Title: Troponin T, slow skeletal muscle (TNNT1) in Sus scrofa

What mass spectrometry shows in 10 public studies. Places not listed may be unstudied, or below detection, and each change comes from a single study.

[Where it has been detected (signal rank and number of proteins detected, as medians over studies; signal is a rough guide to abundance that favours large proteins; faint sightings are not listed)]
fermented sausage (Sus scrofa with Lactococcus lactis): rank 75 of 1900 (1 study)
longissimus dorsi muscle: rank 120 of 5100 (1 study)
skeletal muscle: rank 98 of 1800 (4 studies, 73 to 110)
skeletal muscle (thigh): rank 140 of 1700 (1 study)
triceps brachii muscle: rank 120 of 950 (1 study)
biceps femoris muscle: rank 120 of 910 (1 study)
skeletal muscle (upper arm): rank 170 of 1600 (1 study)
skeletal muscle: rank 140 of 780 (1 study)
vocal fold: rank 280 of 1600 (1 study)
left ventricle: rank 2100 of 5000 (1 study)

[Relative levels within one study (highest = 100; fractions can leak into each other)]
left ventricle 100, right ventricle 8, right atrium 3

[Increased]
longissimus dorsi muscle of large-body Lijiang pigs | 6 months vs 0 months old, large-body Lijiang pigs | 4.1-fold (n=3)
longissimus dorsi muscle of small-body Lijiang pigs | 6 months vs 0 months old, small-body Lijiang pigs | 2.2-fold (n=3)

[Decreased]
exudate from pork longissimus lumborum muscle, peptides below 10 kDa | storage at -2 C for 25 days vs fresh | quantified only in fresh (n=3)
exudate from pork longissimus lumborum muscle, peptides below 10 kDa | storage at 4 C for 15 days vs fresh | quantified only in fresh (n=3)
skeletal muscle (tibialis cranialis) of 3.5-month-old pigs | Duchenne muscular dystrophy model (DMD exon 52 deletion) vs wild type | 4.5-fold (n=3)